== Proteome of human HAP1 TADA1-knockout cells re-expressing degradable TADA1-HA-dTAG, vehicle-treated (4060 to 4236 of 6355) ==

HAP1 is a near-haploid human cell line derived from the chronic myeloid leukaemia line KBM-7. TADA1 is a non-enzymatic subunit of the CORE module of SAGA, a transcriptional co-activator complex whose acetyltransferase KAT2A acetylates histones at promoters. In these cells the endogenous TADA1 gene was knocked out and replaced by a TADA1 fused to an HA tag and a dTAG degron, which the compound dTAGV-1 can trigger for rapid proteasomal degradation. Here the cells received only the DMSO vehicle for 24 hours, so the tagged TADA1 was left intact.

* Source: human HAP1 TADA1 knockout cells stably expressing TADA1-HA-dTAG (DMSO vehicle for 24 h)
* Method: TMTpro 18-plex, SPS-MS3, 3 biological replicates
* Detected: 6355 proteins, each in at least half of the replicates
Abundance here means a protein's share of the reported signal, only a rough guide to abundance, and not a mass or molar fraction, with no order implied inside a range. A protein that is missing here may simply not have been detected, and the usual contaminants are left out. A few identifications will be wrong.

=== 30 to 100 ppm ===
{"gene name": "ABHD16A", "protein": "Phosphatidylserine lipase ABHD16A"}
{"gene name": "ABRAXAS2", "protein": "BRISC complex subunit Abraxas 2"}
{"gene name": "ADAM17", "protein": "Disintegrin and metalloproteinase domain-containing protein 17"}
{"gene name": "ADO", "protein": "2-aminoethanethiol dioxygenase"}
{"gene name": "AKT1", "protein": "RAC-alpha serine/threonine-protein kinase"}
{"gene name": "ALDH5A1", "protein": "Succinate-semialdehyde dehydrogenase, mitochondrial"}
{"gene name": "ANAPC2", "protein": "Anaphase-promoting complex subunit 2"}
{"gene name": "ATG9A", "protein": "Autophagy-related protein 9A"}
{"gene name": "ATP2C1", "protein": "Calcium-transporting ATPase type 2C member 1"}
{"gene name": "BCAM", "protein": "Basal cell adhesion molecule"}
{"gene name": "BIRC5", "protein": "Baculoviral IAP repeat-containing protein 5"}
{"gene name": "BUD13", "protein": "BUD13 homolog"}
{"gene name": "C1orf52", "protein": "UPF0690 protein C1orf52"}
{"gene name": "CAMK2G", "protein": "Calcium/calmodulin-dependent protein kinase type II subunit gamma"}
{"gene name": "CEP85", "protein": "Centrosomal protein of 85 kDa"}
{"gene name": "CGN", "protein": "Cingulin"}
{"gene name": "CHUK", "protein": "Inhibitor of nuclear factor kappa-B kinase subunit alpha"}
{"gene name": "CKAP2L", "protein": "Cytoskeleton-associated protein 2-like"}
{"gene name": "CLK3", "protein": "Dual specificity protein kinase CLK3"}
{"gene name": "CLP1", "protein": "Polyribonucleotide 5'-hydroxyl-kinase Clp1"}
{"gene name": "CNPY3", "protein": "Protein canopy homolog 3"}
{"gene name": "COASY", "protein": "Bifunctional coenzyme A synthase"}
{"gene name": "COG6", "protein": "Conserved oligomeric Golgi complex subunit 6"}
{"gene name": "COMMD1", "protein": "COMM domain-containing protein 1"}
{"gene name": "CPNE7", "protein": "Copine-7"}
{"gene name": "CRELD2", "protein": "Protein disulfide isomerase CRELD2"}
{"gene name": "CYB5R1", "protein": "NADH-cytochrome b5 reductase 1"}
{"gene name": "DAD1", "protein": "Dolichyl-diphosphooligosaccharide--protein glycosyltransferase subunit DAD1"}
{"gene name": "DCAKD", "protein": "Dephospho-CoA kinase domain-containing protein"}
{"gene name": "DCTD", "protein": "Deoxycytidylate deaminase"}
{"gene name": "DCTN6", "protein": "Dynactin subunit 6"}
{"gene name": "DDA1", "protein": "DET1- and DDB1-associated protein 1"}
{"gene name": "DENND10P1/DENND10", "protein": "Putative DENN domain-containing protein 10 B"}
{"gene name": "DHRS7B", "protein": "Dehydrogenase/reductase SDR family member 7B"}
{"gene name": "DNAAF2", "protein": "Protein kintoun"}
{"gene name": "DNAH17", "protein": "Dynein axonemal heavy chain 17"}
{"gene name": "DNAJB4", "protein": "DnaJ homolog subfamily B member 4"}
{"gene name": "DROSHA", "protein": "Ribonuclease 3"}
{"gene name": "ERG28", "protein": "Ergosterol biosynthetic protein 28 homolog"}
{"gene name": "FAIM", "protein": "Fas apoptotic inhibitory molecule 1"}
{"gene name": "FMC1", "protein": "Protein FMC1 homolog"}
{"gene name": "FOXP1", "protein": "Forkhead box protein P1"}
{"gene name": "FTL", "protein": "Ferritin light chain"}
{"gene name": "FYTTD1", "protein": "UAP56-interacting factor"}
{"gene name": "GNA11", "protein": "Guanine nucleotide-binding protein subunit alpha-11"}
{"gene name": "GPX8", "protein": "Probable glutathione peroxidase 8"}
{"gene name": "GTF3A", "protein": "Transcription factor IIIA"}
{"gene name": "GUSB", "protein": "Beta-glucuronidase"}
{"gene name": "GXYLT1", "protein": "Glucoside xylosyltransferase 1"}
{"gene name": "GYPC/CNTNAP2", "protein": "Glycophorin-C"}
{"gene name": "HECTD3", "protein": "E3 ubiquitin-protein ligase HECTD3"}
{"gene name": "HIRA", "protein": "Protein HIRA"}
{"gene name": "HUS1", "protein": "Checkpoint protein HUS1"}
{"gene name": "IBA57", "protein": "Iron-sulfur cluster assembly factor IBA57, mitochondrial"}
{"gene name": "ICMT", "protein": "Protein-S-isoprenylcysteine O-methyltransferase"}
{"gene name": "IER3IP1", "protein": "Immediate early response 3-interacting protein 1"}
{"gene name": "IFT88", "protein": "Intraflagellar transport protein 88 homolog"}
{"gene name": "IGSF8", "protein": "Immunoglobulin superfamily member 8"}
{"gene name": "IMPACT", "protein": "Protein IMPACT"}
{"gene name": "KANSL3", "protein": "KAT8 regulatory NSL complex subunit 3"}
{"gene name": "KDM1B", "protein": "Lysine-specific histone demethylase 2"}
{"gene name": "KYAT1", "protein": "Kynurenine--oxoglutarate transaminase 1"}
{"gene name": "L3HYPDH", "protein": "Trans-3-hydroxy-L-proline dehydratase"}
{"gene name": "LAMB2", "protein": "Laminin subunit beta-2"}
{"gene name": "LIMD2", "protein": "LIM domain-containing protein 2"}
{"gene name": "LIX1L", "protein": "LIX1-like protein"}
{"gene name": "MAPK8", "protein": "Mitogen-activated protein kinase 8"}
{"gene name": "MARK2", "protein": "Serine/threonine-protein kinase MARK2"}
{"gene name": "MED25", "protein": "Mediator of RNA polymerase II transcription subunit 25"}
{"gene name": "MED6", "protein": "Mediator of RNA polymerase II transcription subunit 6"}
{"gene name": "MED7", "protein": "Mediator of RNA polymerase II transcription subunit 7"}
{"gene name": "MET", "protein": "Hepatocyte growth factor receptor"}
{"gene name": "METTL1", "protein": "tRNA (guanine-N(7)-)-methyltransferase"}
{"gene name": "MIEF1", "protein": "Mitochondrial dynamics protein MIEF1"}
{"gene name": "MKLN1", "protein": "Muskelin"}
{"gene name": "MOSPD2", "protein": "Motile sperm domain-containing protein 2"}
{"gene name": "MRPL41", "protein": "Large ribosomal subunit protein mL41"}
{"gene name": "MRPS17", "protein": "Small ribosomal subunit protein uS17m"}
{"gene name": "MRPS2", "protein": "Small ribosomal subunit protein uS2m"}
{"gene name": "MTARC1", "protein": "Mitochondrial amidoxime-reducing component 1"}
{"gene name": "MTO1", "protein": "5-taurinomethyluridine-[tRNA] synthase subunit MTO1, mitochondrial"}
{"gene name": "MYH14", "protein": "Myosin-14"}
{"gene name": "MYO9B", "protein": "Unconventional myosin-IXb"}
{"gene name": "NCAPH2", "protein": "Condensin-2 complex subunit H2"}
{"gene name": "NDRG2", "protein": "Protein NDRG2"}
{"gene name": "NDUFAF3", "protein": "NADH dehydrogenase [ubiquinone] 1 alpha subcomplex assembly factor 3"}
{"gene name": "NDUFB8", "protein": "NADH dehydrogenase [ubiquinone] 1 beta subcomplex subunit 8, mitochondrial"}
{"gene name": "NDUFS5", "protein": "NADH dehydrogenase [ubiquinone] iron-sulfur protein 5"}
{"gene name": "NIBAN1", "protein": "Protein Niban 1"}
{"gene name": "NUMB", "protein": "Protein numb homolog"}
{"gene name": "OSBPL1A", "protein": "Oxysterol-binding protein-related protein 1"}
{"gene name": "PANX1", "protein": "Pannexin-1"}
{"gene name": "PARP16", "protein": "Protein mono-ADP-ribosyltransferase PARP16"}
{"gene name": "PCLAF", "protein": "PCNA-associated factor"}
{"gene name": "PI4KB", "protein": "Phosphatidylinositol 4-kinase beta"}
{"gene name": "PIGK", "protein": "GPI-anchor transamidase"}
{"gene name": "PISD", "protein": "Phosphatidylserine decarboxylase proenzyme, mitochondrial"}
{"gene name": "POLR3G", "protein": "DNA-directed RNA polymerase III subunit RPC7"}
{"gene name": "POLR3H", "protein": "DNA-directed RNA polymerase III subunit RPC8"}
{"gene name": "PPIC", "protein": "Peptidyl-prolyl cis-trans isomerase C"}
{"gene name": "PPOX", "protein": "Protoporphyrinogen oxidase"}
{"gene name": "PPP1R2/PPP1R2B", "protein": "Protein phosphatase inhibitor 2"}
{"gene name": "PRPS2", "protein": "Ribose-phosphate pyrophosphokinase 2"}
{"gene name": "PSMB8", "protein": "Proteasome subunit beta type-8"}
{"gene name": "PTDSS1", "protein": "Phosphatidylserine synthase 1"}
{"gene name": "R3HDM1", "protein": "R3H domain-containing protein 1"}
{"gene name": "RAB24", "protein": "Ras-related protein Rab-24"}
{"gene name": "RAB9A", "protein": "Ras-related protein Rab-9A"}
{"gene name": "RABGEF1", "protein": "Rab5 GDP/GTP exchange factor"}
{"gene name": "RALBP1", "protein": "RalA-binding protein 1"}
{"gene name": "RANBP9", "protein": "Ran-binding protein 9"}
{"gene name": "RAPGEF6", "protein": "Rap guanine nucleotide exchange factor 6"}
{"gene name": "RBFOX2/RBFOX1/RBFOX3", "protein": "RNA binding protein fox-1 homolog 2"}
{"gene name": "RBIS", "protein": "Ribosomal biogenesis factor"}
{"gene name": "RBMXL1", "protein": "RNA binding motif protein, X-linked-like-1"}
{"gene name": "RERE", "protein": "Arginine-glutamic acid dipeptide repeats protein"}
{"gene name": "RMI1", "protein": "RecQ-mediated genome instability protein 1"}
{"gene name": "RNF185", "protein": "E3 ubiquitin-protein ligase RNF185"}
{"gene name": "RNF31", "protein": "E3 ubiquitin-protein ligase RNF31"}
{"gene name": "RNF5", "protein": "E3 ubiquitin-protein ligase RNF5"}
{"gene name": "RPF1", "protein": "Ribosome production factor 1"}
{"gene name": "RPP40", "protein": "Ribonuclease P protein subunit p40"}
{"gene name": "RPUSD3", "protein": "Mitochondrial mRNA pseudouridine synthase RPUSD3"}
{"gene name": "RRM2B", "protein": "Ribonucleoside-diphosphate reductase subunit M2 B"}
{"gene name": "RSBN1", "protein": "Lysine-specific demethylase 9"}
{"gene name": "RTN3", "protein": "Reticulon-3"}
{"gene name": "RXRA/RXRG", "protein": "Retinoic acid receptor RXR-alpha"}
{"gene name": "SCO2", "protein": "Protein SCO2 homolog, mitochondrial"}
{"gene name": "SEC61A1", "protein": "Protein transport protein Sec61 subunit alpha isoform 1"}
{"gene name": "SLC1A4", "protein": "Neutral amino acid transporter A"}
{"gene name": "SLC29A1", "protein": "Equilibrative nucleoside transporter 1"}
{"gene name": "SLC39A7", "protein": "Zinc transporter SLC39A7"}
{"gene name": "SLMAP", "protein": "Sarcolemmal membrane-associated protein"}
{"gene name": "SMIM12", "protein": "Small integral membrane protein 12"}
{"gene name": "SPAST", "protein": "Spastin"}
{"gene name": "SPECC1L", "protein": "Cytospin-A"}
{"gene name": "SQSTM1", "protein": "Sequestosome-1"}
{"gene name": "SRCAP", "protein": "Helicase SRCAP"}
{"gene name": "STAMBP", "protein": "STAM-binding protein"}
{"gene name": "STK25", "protein": "Serine/threonine-protein kinase 25"}
{"gene name": "SUDS3", "protein": "Sin3 histone deacetylase corepressor complex component SDS3"}
{"gene name": "TAOK3", "protein": "Serine/threonine-protein kinase TAO3"}
{"gene name": "TBC1D13", "protein": "TBC1 domain family member 13"}
{"gene name": "TENT4B", "protein": "Terminal nucleotidyltransferase 4B"}
{"gene name": "TM7SF2", "protein": "Delta(14)-sterol reductase TM7SF2"}
{"gene name": "TMEM245", "protein": "Transmembrane protein 245"}
{"gene name": "TMSB10/TMSB4X", "protein": "Thymosin beta-10"}
{"gene name": "TRAFD1", "protein": "TRAF-type zinc finger domain-containing protein 1"}
{"gene name": "TRAPPC13", "protein": "Trafficking protein particle complex subunit 13"}
{"gene name": "TRIAP1", "protein": "TP53-regulated inhibitor of apoptosis 1"}
{"gene name": "TRMT13", "protein": "tRNA:m(4)X modification enzyme TRM13 homolog"}
{"gene name": "TTF1", "protein": "Transcription termination factor 1"}
{"gene name": "UBE2R2", "protein": "Ubiquitin-conjugating enzyme E2 R2"}
{"gene name": "UBE2V1", "protein": "Ubiquitin-conjugating enzyme E2 variant 1"}
{"gene name": "UBL7", "protein": "Ubiquitin-like protein 7"}
{"gene name": "ULBP1", "protein": "UL16-binding protein 1"}
{"gene name": "USE1", "protein": "Vesicle transport protein USE1"}
{"gene name": "USP34", "protein": "Ubiquitin carboxyl-terminal hydrolase 34"}
{"gene name": "UTF1", "protein": "Undifferentiated embryonic cell transcription factor 1"}
{"gene name": "VIPAS39", "protein": "Spermatogenesis-defective protein 39 homolog"}
{"gene name": "VKORC1", "protein": "Vitamin K epoxide reductase complex subunit 1"}
{"gene name": "VPS37A", "protein": "Vacuolar protein sorting-associated protein 37A"}
{"gene name": "VPS41", "protein": "Vacuolar protein sorting-associated protein 41 homolog"}
{"gene name": "VWA8", "protein": "von Willebrand factor A domain-containing protein 8"}
{"gene name": "WWP2", "protein": "NEDD4-like E3 ubiquitin-protein ligase WWP2"}
{"gene name": "YIPF5", "protein": "Protein YIPF5"}
{"gene name": "ZBED1", "protein": "E3 SUMO-protein ligase ZBED1"}
{"gene name": "ZC3H7B", "protein": "Zinc finger CCCH domain-containing protein 7B"}
{"gene name": "ZEB1", "protein": "Zinc finger E-box-binding homeobox 1"}
{"gene name": "ZHX1", "protein": "Zinc fingers and homeoboxes protein 1"}
{"gene name": "ZNF106", "protein": "Zinc finger protein 106"}
{"gene name": "ZNF143", "protein": "Zinc finger protein 143"}
{"gene name": "ZNF362", "protein": "Zinc finger protein 362"}
{"gene name": "ZNF548/ZNF530/ZNF418/…", "protein": "Zinc finger protein 548"}
{"gene name": "ZNF768", "protein": "Zinc finger protein 768"}
{"gene name": "ZWINT", "protein": "Outer kinetochore KNL1 complex subunit ZWINT"}
{"gene name": "ZYG11B", "protein": "Protein zyg-11 homolog B"}